## Deoxyhypusine synthase (DHPS) in Chlorocebus sabaeus [A0A0D9R2Q6]

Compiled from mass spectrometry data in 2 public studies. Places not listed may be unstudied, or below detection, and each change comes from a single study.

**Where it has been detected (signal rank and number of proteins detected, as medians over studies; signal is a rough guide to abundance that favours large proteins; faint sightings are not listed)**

• Vero E6 cells  rank 2800 of 6100 (1 study)
• Vero E6 cells (Chlorocebus sabaeus with Severe acute respiratory syndrome coronavirus 2)  rank 2800 of 6100 (1 study)
• COS-7 cells  rank 5300 of 7900 (1 study)